RpS7 (Small ribosomal subunit protein eS7) in Drosophila melanogaster [Q9VA91]

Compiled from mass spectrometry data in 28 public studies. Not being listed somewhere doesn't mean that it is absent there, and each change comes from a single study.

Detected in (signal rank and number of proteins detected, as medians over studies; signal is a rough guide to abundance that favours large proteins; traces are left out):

- S2R+ cells: no. 42 of 4200 (1 study)
- S2 cells: no. 43 of 1400 (1 study)
- prepupa: no. 110 of 6900 (1 study)
- testis: no. 110 of 5700 (1 study)
- embryo: no. 68 of 1600 (1 study)
- S2 cells (Drosophila melanogaster with Cricket paralysis virus): no. 56 of 750 (2 studies, 55 to 57)
- male accessory gland: no. 110 of 1500 (1 study)
- larva: no. 230 of 5100 (2 studies, 160 to 300)
- flight muscle: no. 180 of 2200 (1 study)
- whole body: no. 240 of 3100 (3 studies, 220 to 420)
- head: no. 350 of 4600 (4 studies, 130 to 370)
- midgut: no. 220 of 1400 (3 studies, 92 to 320)
- trachea: no. 220 of 700 (1 study)
- preblastoderm embryo extract: no. 510 of 2500 (1 study)
- female reproductive tract: no. 430 of 1700 (1 study)

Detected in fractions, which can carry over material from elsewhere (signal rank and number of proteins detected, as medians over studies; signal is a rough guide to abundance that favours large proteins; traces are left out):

- L2-4 cells, soluble nuclear extract: no. 21 of 3800 (1 study)
- L2-4 cells, chromatin: no. 22 of 3400 (1 study)
- embryo, nucleus: no. 28 of 3600 (1 study)
- L2-4 cells, cytoplasm: no. 33 of 3300 (1 study)
- L2-4 cells, membranes: no. 38 of 3900 (1 study)
- L2-4 cells, final pellet: no. 36 of 3300 (1 study)
- S2 cells, lipid droplets: no. 46 of 4100 (1 study)
- embryo, nuclear matrix: no. 65 of 1300 (1 study)
- Kc167 cells, nucleus: no. 130 of 3600 (1 study)
- brain, mitochondria: no. 230 of 2000 (1 study)

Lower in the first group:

- lgl mutant vs wild type, at 18 h — heads of adult Drosophila melanogaster — 2.1-fold (n=3)

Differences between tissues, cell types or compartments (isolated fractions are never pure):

- jump muscle vs flight muscle — Drosophila melanogaster — 1.5-fold lower (n=2)

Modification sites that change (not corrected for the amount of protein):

- K68 SUMOylation (diGly remnant on lysine) (Q9VA91): 6xHis-SUMO-TR pull-down vs wild-type control pull-down — ovaries of adult Drosophila melanogaster, Ni-affinity purified and K-GG enriched — quantified only in His-SUMO (n=3)